== Mus musculus Gas8 Dynein regulatory complex subunit 4 ==

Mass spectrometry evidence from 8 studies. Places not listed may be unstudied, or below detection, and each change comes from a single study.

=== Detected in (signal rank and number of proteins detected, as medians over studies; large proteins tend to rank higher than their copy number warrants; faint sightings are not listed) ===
sperm: #1000 of 4600 (2 studies, 930 to 1100)
mini-oocytes: #2400 of 6000 (1 study)

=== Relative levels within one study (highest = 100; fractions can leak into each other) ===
kidney 100, liver 27, brain 15
skeletal muscle 100, heart 22

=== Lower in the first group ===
allograft tumors of mouse melanoma cells grown in C57BL/6 mice | Ndufs4 knockout vs non-targeting control | 1.4× (n=4)
sperm from the cauda epididymis of 8-week-old male mice | Tmem232 knockout vs wild type | 3× (n=3)
testes of adult mice | Mov10l1 conditional knockout vs littermate control | 3.6× (n=5)

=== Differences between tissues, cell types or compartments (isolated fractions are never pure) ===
Mus musculus | kidney vs brain | 6.4× higher (n=2)